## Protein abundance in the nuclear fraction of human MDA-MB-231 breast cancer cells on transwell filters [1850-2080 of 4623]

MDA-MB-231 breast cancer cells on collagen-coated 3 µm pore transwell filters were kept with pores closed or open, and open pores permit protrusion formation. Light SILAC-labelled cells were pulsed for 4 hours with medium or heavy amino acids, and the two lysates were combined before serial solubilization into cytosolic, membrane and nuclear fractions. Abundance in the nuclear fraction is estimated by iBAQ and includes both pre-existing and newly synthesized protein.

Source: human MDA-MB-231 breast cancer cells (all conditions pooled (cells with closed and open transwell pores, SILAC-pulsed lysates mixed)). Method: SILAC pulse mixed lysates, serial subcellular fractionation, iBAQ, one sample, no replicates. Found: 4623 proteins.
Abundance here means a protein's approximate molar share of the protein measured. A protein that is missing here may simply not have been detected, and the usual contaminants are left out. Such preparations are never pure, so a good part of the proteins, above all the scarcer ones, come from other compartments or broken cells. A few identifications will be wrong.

Rank	Gene	Protein name	Share (ppm)	Known location
1850	NDUFS1	NADH-ubiquinone oxidoreductase 75 kDa subunit, mitochondrial	19	mitochondrion
1851	GCC1	GRIP and coiled-coil domain-containing protein 1	19	cytoplasm and Golgi
1852	ZC3HAV1	Zinc finger CCCH-type antiviral protein 1	19	cytoplasm and nucleus
1853	SLK	STE20-like serine/threonine-protein kinase	19	cytoplasm
1854	EMC8	ER membrane protein complex subunit 8	19	endoplasmic reticulum
1855	FAM98A	Protein FAM98A	19	
1856	DOCK7	Dedicator of cytokinesis protein 7	19	cell projection and axon
1857	TAP2	Antigen peptide transporter 2	19	endoplasmic reticulum
1858	YARS1	Tyrosine--tRNA ligase, cytoplasmic	19	cytoplasm and nucleus
1859	UBL5	Ubiquitin-like protein 5	19	cytoplasm and nucleus
1860	CPOX	Oxygen-dependent coproporphyrinogen-III oxidase, mitochondrial	19	mitochondrion
1861	CDK2	Cyclin-dependent kinase 2	19	cytoplasm and cytoskeleton
1862	RFTN1	Raftlin	19	cell membrane and cytoplasm
1863	GNA11	Guanine nucleotide-binding protein subunit alpha-11	19	cell membrane and cytoplasm
1864	SMAD3	Mothers against decapentaplegic homolog 3	19	cytoplasm and nucleus
1865	SDCBP	Syntenin-1	19	cell junction and focal adhesion
1866	CCDC127	Coiled-coil domain-containing protein 127	19	
1867	LMAN2	Vesicular integral-membrane protein VIP36	19	endoplasmic reticulum and Golgi
1868	MMTAG2	Multiple myeloma tumor-associated protein 2	19	
1869	UTP11	Probable U3 small nucleolar RNA-associated protein 11	19	nucleus and nucleolus
1870	RXRB	Retinoic acid receptor RXR-beta	19	nucleus and cytoplasm
1871	HEATR1	HEAT repeat-containing protein 1	19	nucleus and nucleolus
1872	SAP130	Histone deacetylase complex subunit SAP130	19	nucleus
1873	NFKB2	Nuclear factor NF-kappa-B p100 subunit	19	nucleus and cytoplasm
1874	AP3B1	AP-3 complex subunit beta-1	19	cytoplasmic vesicle and clathrin-coated vesicle membrane
1875	PACSIN2	Protein kinase C and casein kinase substrate in neurons protein 2	19	cytoplasm and cytoskeleton
1876	GFPT1	Glutamine--fructose-6-phosphate aminotransferase [isomerizing] 1	19	
1877	PELO	Protein pelota homolog	18	cytoplasm
1878	ALG5	Dolichyl-phosphate beta-glucosyltransferase	18	endoplasmic reticulum
1879	RAB5A	Ras-related protein Rab-5A	18	cell membrane and early endosome membrane
1880	MIS12	Protein MIS12 homolog	18	chromosome and centromere
1881	MTCH1	Mitochondrial carrier homolog 1	18	mitochondrion
1882	RBMXL1	RNA binding motif protein, X-linked-like-1	18	nucleus
1883	RBM33	RNA-binding protein 33	18	nucleus and cytoplasm
1884	TBCD	Tubulin-specific chaperone D	18	cell junction and tight junction
1885	NHERF1	Na(+)/H(+) exchange regulatory cofactor NHE-RF1	18	cytoplasm and apical cell membrane
1886	WARS2	Tryptophan--tRNA ligase, mitochondrial	18	mitochondrion
1887	MYH14	Myosin-14	18	
1888	TMEM126A	Transmembrane protein 126A	18	mitochondrion
1889	MYCBP	c-Myc-binding protein	18	cytoplasm and nucleus
1890	EXOC1	Exocyst complex component 1	18	midbody and midbody ring
1891	DTYMK	Thymidylate kinase	18	
1892	NFYB	Nuclear transcription factor Y subunit beta	18	nucleus
1893	SUGP2	SURP and G-patch domain-containing protein 2	18	nucleus
1894	HSPH1	Heat shock protein 105 kDa	18	cytoplasm
1895	FMR1	Fragile X messenger ribonucleoprotein 1	18	cytoplasm and cytoplasmic ribonucleoprotein granule
1896	H3BN98	40S ribosomal protein S15a	18	
1897	RPS6KA4	Ribosomal protein S6 kinase alpha-4	18	nucleus
1898	MRPL1	Large ribosomal subunit protein uL1m	18	mitochondrion
1899	AK2	Adenylate kinase 2, mitochondrial	18	mitochondrion
1900	ALDH6A1	Methylmalonate-semialdehyde/malonate-semialdehyde dehydrogenase [acylating], mitochondrial	18	mitochondrion
1901	DNAJC19	Mitochondrial import inner membrane translocase subunit TIM14	18	mitochondrion
1902	ZFP91	E3 ubiquitin-protein ligase ZFP91	18	nucleus
1903	ACSL5	Long-chain-fatty-acid--CoA ligase 5	18	mitochondrion and endoplasmic reticulum
1904	MRPS28	Small ribosomal subunit protein bS1m	18	mitochondrion
1905	MMS19	MMS19 nucleotide excision repair protein homolog	18	nucleus and cytoplasm
1906	TOX4	TOX high mobility group box family member 4	18	nucleus and chromosome
1907	ZC3HC1	Zinc finger C3HC-type protein 1	18	nucleus
1908	UBAP2	Ubiquitin-associated protein 2	18	nucleus and chromosome
1909	COMMD5	COMM domain-containing protein 5	18	cytoplasm and nucleus
1910	BABAM1	BRISC and BRCA1-A complex member 1	18	cytoplasm and nucleus
1911	CTPS1	CTP synthase 1	18	cytoplasm and cytosol
1912	TOP2B	DNA topoisomerase 2-beta	18	nucleus and nucleolus
1913	MORF4L2	Mortality factor 4-like protein 2	18	nucleus
1914	CCDC59	Thyroid transcription factor 1-associated protein 26	18	nucleus
1915	YIF1B	Protein YIF1B	17	endoplasmic reticulum and Golgi
1916	CARM1	Histone-arginine methyltransferase CARM1	17	nucleus and cytoplasm
1917	CARS2	Probable cysteine--tRNA ligase, mitochondrial	17	mitochondrion
1918	ATAD1	Outer mitochondrial transmembrane helix translocase	17	mitochondrion and peroxisome
1919	DMAP1	DNA methyltransferase 1-associated protein 1	17	nucleus and cytoplasm
1920	EZH2	Histone-lysine N-methyltransferase EZH2	17	nucleus
1921	S100A2	Protein S100-A2	17	
1922	ASAP1	Arf-GAP with SH3 domain, ANK repeat and PH domain-containing protein 1	17	cytoplasm and membrane
1923	LARP1	La-related protein 1	17	cytoplasm and cytoplasmic granule
1924	TAF8	Transcription initiation factor TFIID subunit 8	17	nucleus and cytoplasm
1925	PPP1R9B	Neurabin-2	17	cytoplasm and cytoskeleton
1926	USP10	Ubiquitin carboxyl-terminal hydrolase 10	17	cytoplasm and nucleus
1927	ABLIM1	Actin-binding LIM protein 1	17	cytoplasm and cytoskeleton
1928	SUPT6H	Transcription elongation factor SPT6	17	nucleus
1929	MRPL40	Large ribosomal subunit protein mL40	17	mitochondrion
1930	CMTR1	Cap-specific mRNA (nucleoside-2'-O-)-methyltransferase 1	17	nucleus
1931	Q6ZSR9	Uncharacterized protein FLJ45252	17	
1932	EXOC4	Exocyst complex component 4	17	midbody and midbody ring
1933	ZNF22	Zinc finger protein 22	17	nucleus
1934	ABHD10	Palmitoyl-protein thioesterase ABHD10, mitochondrial	17	mitochondrion
1935	NCKAP1	Nck-associated protein 1	17	cell membrane and cell projection
1936	BAG1	BAG family molecular chaperone regulator 1	17	nucleus and cytoplasm
1937	NMES1	Normal mucosa of esophagus-specific gene 1 protein	17	nucleus
1938	RAB13	Ras-related protein Rab-13	17	cell membrane and cytoplasmic vesicle membrane
1939	MED6	Mediator of RNA polymerase II transcription subunit 6	17	nucleus
1940	VBP1	Prefoldin subunit 3	17	cytoplasm and nucleus
1941	JUNB	Transcription factor JunB	17	nucleus
1942	AP1S2	AP-1 complex subunit sigma-2	17	Golgi and cytoplasmic vesicle membrane
1943	FUT11	GDP-fucose protein O-fucosyltransferase 4	17	endoplasmic reticulum
1944	NDUFAF3	NADH dehydrogenase [ubiquinone] 1 alpha subcomplex assembly factor 3	17	nucleus and mitochondrion
1945	C12orf57	Protein C10	17	cytoplasm
1946	MAPK14	Mitogen-activated protein kinase 14	17	cytoplasm and nucleus
1947	STXBP3	Syntaxin-binding protein 3	17	cytoplasm and cytosol
1948	GSPT1	Eukaryotic peptide chain release factor GTP-binding subunit ERF3A	17	
1949	MAD2L1	Mitotic spindle assembly checkpoint protein MAD2A	17	nucleus and chromosome
1950	POLD1	DNA polymerase delta catalytic subunit	17	nucleus
1951	ATP2B4	Plasma membrane calcium-transporting ATPase 4	17	cell membrane and cell projection
1952	YTHDC1	YTH domain-containing protein 1	17	nucleus
1953	GSK3A	Glycogen synthase kinase-3 alpha	17	
1954	ACO1	Cytoplasmic aconitate hydratase	17	cytoplasm and cytosol
1955	SS18	Protein SSXT	16	nucleus
1956	SCCPDH	Saccharopine dehydrogenase-like oxidoreductase	16	
1957	YBX3	Y-box-binding protein 3	16	cytoplasm and nucleus
1958	GTF2H4	General transcription factor IIH subunit 4	16	nucleus
1959	MAP1LC3B/MAP1LC3B2	Microtubule-associated protein 1 light chain 3 beta	16	cytoplasmic vesicle and autophagosome membrane
1960	KDM2A	Lysine-specific demethylase 2A	16	nucleus and nucleoplasm
1961	CD47	Leukocyte surface antigen CD47	16	cell membrane
1962	PRKRA	Interferon-inducible double-stranded RNA-dependent protein kinase activator A	16	cytoplasm and perinuclear region
1963	CHAMP1	Chromosome alignment-maintaining phosphoprotein 1	16	nucleus and chromosome
1964	HERC4	Probable E3 ubiquitin-protein ligase HERC4	16	cytoplasm and cytosol
1965	NDUFA9	NADH dehydrogenase [ubiquinone] 1 alpha subcomplex subunit 9, mitochondrial	16	mitochondrion
1966	PPP1R12C	Protein phosphatase 1 regulatory subunit 12C	16	cytoplasm and cytoskeleton
1967	SNX1	Sorting nexin-1	16	endosome membrane and Golgi
1968	PGD	6-phosphogluconate dehydrogenase, decarboxylating	16	cytoplasm
1969	IFIT1	Antiviral innate immune response effector IFIT1	16	cytoplasm
1970	DOCK6	Dedicator of cytokinesis protein 6	16	cytoplasm and perinuclear region
1971	LAS1L	Ribosomal biogenesis protein LAS1L	16	nucleus and nucleolus
1972	PLK1	Serine/threonine-protein kinase PLK1	16	nucleus and chromosome
1973	GOSR1	Golgi SNAP receptor complex member 1	16	Golgi
1974	VPS45	Vacuolar protein sorting-associated protein 45	16	Golgi and endosome membrane
1975	AP2A2	AP-2 complex subunit alpha-2	16	cell membrane and membrane
1976	SWAP70	Switch-associated protein 70	16	cytoplasm and cell membrane
1977	MED21	Mediator of RNA polymerase II transcription subunit 21	16	nucleus
1978	VPS4A	Vacuolar protein sorting-associated protein 4A	16	late endosome membrane and midbody
1979	EED	Polycomb protein EED	16	nucleus and chromosome
1980	MED31	Mediator of RNA polymerase II transcription subunit 31	16	nucleus
1981	SACM1L	Phosphatidylinositol-3-phosphatase SAC1	16	endoplasmic reticulum and Golgi
1982	DNAJC11	DnaJ homolog subfamily C member 11	16	mitochondrion
1983	GSK3B	Glycogen synthase kinase-3 beta	16	cytoplasm and nucleus
1984	DUSP12	Dual specificity protein phosphatase 12	16	nucleus and cytoplasm
1985	ABT1	Activator of basal transcription 1	16	nucleus and nucleolus
1986	CYB5B	Cytochrome b5 type B	16	mitochondrion
1987	ATG3	Ubiquitin-like-conjugating enzyme ATG3	16	cytoplasm
1988	CRYZ	Quinone oxidoreductase	16	cytoplasm
1989	DNAJB11	DnaJ homolog subfamily B member 11	16	endoplasmic reticulum
1990	NDUFS5	NADH dehydrogenase [ubiquinone] iron-sulfur protein 5	16	mitochondrion
1991	E9PLQ8		16	
1992	CDK9	Cyclin-dependent kinase 9	16	nucleus and cytoplasm
1993	UBQLN1	Ubiquilin-1	16	cytoplasm and nucleus
1994	FDXR	NADPH:adrenodoxin oxidoreductase, mitochondrial	16	mitochondrion
1995	PPWD1	Peptidylprolyl isomerase domain and WD repeat-containing protein 1	16	nucleus
1996	CCDC22	Coiled-coil domain-containing protein 22	16	endosome and cytoplasm
1997	CBR1	Carbonyl reductase [NADPH] 1	16	cytoplasm
1998	CDC27	Cell division cycle protein 27 homolog	16	nucleus and cytoplasm
1999	COASY	Bifunctional coenzyme A synthase	16	cytoplasm and mitochondrion
2000	RBM5	RNA-binding protein 5	16	nucleus
2001	GTF2H3	General transcription factor IIH subunit 3	16	nucleus
2002	ARFGAP3	ADP-ribosylation factor GTPase-activating protein 3	16	cytoplasm and Golgi
2003	ELOVL1	Very long chain fatty acid elongase 1	16	endoplasmic reticulum
2004	MCM6	DNA replication licensing factor MCM6	16	nucleus and chromosome
2005	THOC5	THO complex subunit 5	16	nucleus and cytoplasm
2006	LSM14A	Protein LSM14 homolog A	16	cytoplasm and p-body
2007	LIMS1	LIM and senescent cell antigen-like-containing domain protein 1	15	cell junction and focal adhesion
2008	UBXN4	UBX domain-containing protein 4	15	endoplasmic reticulum and nucleus
2009	HMBS	Porphobilinogen deaminase	15	cytoplasm and cytosol
2010	UBL4A	Ubiquitin-like protein 4A	15	cytoplasm and cytosol
2011	KCTD12	BTB/POZ domain-containing protein KCTD12	15	presynaptic cell membrane and postsynaptic cell membrane
2012	HS2ST1	Heparan sulfate 2-O-sulfotransferase 1	15	Golgi
2013	MED29	Mediator of RNA polymerase II transcription subunit 29	15	nucleus
2014	DERPC	Decreased expression in renal and prostate cancer protein	15	nucleus
2015	HMOX2	Heme oxygenase 2	15	microsome membrane and endoplasmic reticulum
2016	APOOL	MICOS complex subunit MIC27	15	mitochondrion
2017	ZCRB1	Zinc finger CCHC-type and RNA-binding motif-containing protein 1	15	nucleus and nucleoplasm
2018	NSUN5	28S rRNA (cytosine-C(5))-methyltransferase	15	nucleus and nucleolus
2019	SCAMP4	Secretory carrier-associated membrane protein 4	15	membrane
2020	MFSD10	Major facilitator superfamily domain-containing protein 10	15	nucleus and cell membrane
2021	SNIP1	Smad nuclear-interacting protein 1	15	nucleus
2022	CTCF	Transcriptional repressor CTCF	15	nucleus and nucleoplasm
2023	NOL11	Nucleolar protein 11	15	nucleus and nucleolus
2024	PIGU	GPI-anchor transamidase component PIGU	15	endoplasmic reticulum
2025	CEBPB	CCAAT/enhancer-binding protein beta	15	nucleus and cytoplasm
2026	ATRX	Transcriptional regulator ATRX	15	nucleus and chromosome
2027	DDX20	Probable ATP-dependent RNA helicase DDX20	15	cytoplasm and nucleus
2028	CAP2	Adenylyl cyclase-associated protein 2	15	cell membrane
2029	GOLGA2	Golgin subfamily A member 2	15	Golgi and endoplasmic reticulum
2030	ARFIP1	Arfaptin-1	15	Golgi
2031	MRPL11	Large ribosomal subunit protein uL11m	15	mitochondrion
2032	PVR	Poliovirus receptor	15	cell membrane and secreted
2033	RDH11	Retinol dehydrogenase 11	15	endoplasmic reticulum
2034	OSBP	Oxysterol-binding protein 1	15	cytoplasm and cytosol
2035	FMNL1	Formin-like protein 1	15	cytoplasm and cell membrane
2036	MAP2K4	Dual specificity mitogen-activated protein kinase kinase 4	15	cytoplasm and nucleus
2037	MRPL18	Large ribosomal subunit protein uL18m	15	mitochondrion
2038	ITPK1	Inositol-tetrakisphosphate 1-kinase	15	
2039	TAX1BP3	Tax1-binding protein 3	15	cytoplasm and nucleus
2040	IFIT5	Interferon-induced protein with tetratricopeptide repeats 5	15	cell projection and ruffle membrane
2041	AAR2	Protein AAR2 homolog	15	
2042	PHF3	PHD finger protein 3	15	
2043	MAPK3	Mitogen-activated protein kinase 3	15	cytoplasm and nucleus
2044	DIDO1	Death-inducer obliterator 1	15	cytoplasm and nucleus
2045	PLAUR	Urokinase plasminogen activator surface receptor	15	cell membrane and cell projection
2046	NTMT1	N-terminal Xaa-Pro-Lys N-methyltransferase 1	15	nucleus
2047	LPP	Lipoma-preferred partner	15	nucleus and cytoplasm
2048	HGH1	Protein HGH1 homolog	15	
2049	TBC1D4	TBC1 domain family member 4	15	cytoplasm
2050	FUNDC2	FUN14 domain-containing protein 2	15	mitochondrion and nucleus
2051	TRADD	Tumor necrosis factor receptor type 1-associated DEATH domain protein	15	nucleus and cytoplasm
2052	CUL5	Cullin-5	15	nucleus
2053	TMX1	Thioredoxin-related transmembrane protein 1	15	endoplasmic reticulum and mitochondrion
2054	PCM1	Pericentriolar material 1 protein	14	cytoplasm and cytoskeleton
2055	MTA3	Metastasis-associated protein MTA3	14	nucleus and cytoplasm
2056	MED8	Mediator of RNA polymerase II transcription subunit 8	14	nucleus
2057	LRRC40	Leucine-rich repeat-containing protein 40	14	
2058	MYO5A	Unconventional myosin-Va	14	
2059	RBMS2	RNA-binding motif, single-stranded-interacting protein 2	14	nucleus
2060	RPA3	Replication protein A 14 kDa subunit	14	nucleus
2061	PSMB9	Proteasome subunit beta type-9	14	cytoplasm and nucleus
2062	PPP6R1	Serine/threonine-protein phosphatase 6 regulatory subunit 1	14	cytoplasm
2063	RAB21	Ras-related protein Rab-21	14	endoplasmic reticulum and Golgi
2064	MICOS10	MICOS complex subunit MIC10	14	mitochondrion
2065	PREB	Guanine nucleotide-exchange factor SEC12	14	endoplasmic reticulum and nucleus
2066	GIPC1	PDZ domain-containing protein GIPC1	14	cytoplasm and membrane
2067	BRPF3	Bromodomain and PHD finger-containing protein 3	14	nucleus
2068	ARMCX2	Armadillo repeat-containing X-linked protein 2	14	mitochondrion
2069	INTS12	Integrator complex subunit 12	14	nucleus
2070	PHIP	PH-interacting protein	14	nucleus
2071	EXOC8	Exocyst complex component 8	14	cytoplasm and perinuclear region
2072	BZW2	eIF5-mimic protein 1	14	cytoplasm
2073	CCDC93	Coiled-coil domain-containing protein 93	14	early endosome
2074	PPIL4	Peptidyl-prolyl cis-trans isomerase-like 4	14	nucleus
2075	INCENP	Inner centromere protein	14	nucleus and chromosome
2076	NUDT16L1	Tudor-interacting repair regulator protein	14	nucleus
2077	GBF1	Golgi-specific brefeldin A-resistance guanine nucleotide exchange factor 1	14	Golgi and endoplasmic reticulum
2078	POLDIP2	Polymerase delta-interacting protein 2	14	mitochondrion and nucleus
2079	PEX14	Peroxisomal membrane protein PEX14	14	peroxisome
2080	SNTB2	Beta-2-syntrophin	14	membrane and cytoplasmic vesicle